**PLPBP, Pyridoxal phosphate homeostasis protein, Felis catus**

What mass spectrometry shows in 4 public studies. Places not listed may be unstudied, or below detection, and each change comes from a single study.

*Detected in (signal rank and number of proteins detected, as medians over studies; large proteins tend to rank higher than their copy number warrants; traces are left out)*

- brain  #420 of 1300 (1 study)
- skeletal muscle  #580 of 2100 (1 study)
- renal cortex  #940 of 2600 (1 study)
- renal medulla  #1400 of 2400 (1 study)
- oocytes  #1800 of 3200 (1 study)